# Metabolites in fast-cycling cells from human glioblastoma stem cell lines

Glioblastoma stem cell cultures contain cells that divide at different rates. Here the fast-cycling population was isolated from patient-derived glioblastoma stem cell lines, and polar small molecules were measured by reversed-phase liquid chromatography–mass spectrometry in positive ion mode. The study asks whether slow- and fast-cycling tumour stem cells differ in their metabolism.

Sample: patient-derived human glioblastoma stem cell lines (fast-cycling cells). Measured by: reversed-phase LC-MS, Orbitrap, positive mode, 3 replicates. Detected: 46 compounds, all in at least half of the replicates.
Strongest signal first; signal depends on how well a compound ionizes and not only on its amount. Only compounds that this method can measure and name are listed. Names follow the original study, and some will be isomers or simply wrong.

Spermine; Spermidine; Betaine; Mannose; Guanosine; Phenylalanine; Arginine; Adenosine; Putrescine; Phosphocholine; Hypoxanthine; N-Acetylputrescine; Proline; Glycerol; AMP; Glucosamine; Isoleucine; Cytosine; N-Acetylneuraminic acid; Adenine; Guanine; Nicotinamide; Arabinose; Pyroglutamic acid; GMP; Tryptophan; Uridine; Glutamine.
Tyrosine; Methionine; Glucose 6-phosphate; GABA; N-Acetylgalactosamine; Cytidine; Urocanic acid; Threonine; Ornithine; UMP; CMP; Creatinine; Glucosamine 6-phosphate; Uracil; LPC 20:4; Imidazoleacetic acid; 2-Aminoadipic acid; 3'-CMP.

Polyamines stand out, with spermine and spermidine leading and putrescine and N-acetylputrescine also high, consistent with the strong polyamine demand of proliferating cells. Several nucleosides, nucleobases and nucleotides, such as guanosine, adenosine, hypoxanthine and AMP, are also prominent.